**Equus caballus MIEN1 – Migration and invasion enhancer 1 [A0A5F5PVX9]**

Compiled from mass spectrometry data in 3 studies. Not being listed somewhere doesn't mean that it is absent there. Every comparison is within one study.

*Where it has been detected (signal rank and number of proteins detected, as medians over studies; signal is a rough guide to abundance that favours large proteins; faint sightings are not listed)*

right ventricle	no. 1500 of 4600 (1 study)
left ventricle	no. 1500 of 3600 (2 studies, 1400 to 1600)
right atrium	no. 1600 of 3900 (2 studies, 1400 to 1700)
left atrium	no. 1600 of 3800 (2 studies)
deep digital flexor tendon	no. 2000 of 3900 (1 study)
superficial digital flexor tendon	no. 2600 of 4600 (1 study)

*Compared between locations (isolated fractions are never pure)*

deep digital flexor tendon vs common digital extensor tendon, in Equus caballus: 1.8-fold higher (n=19)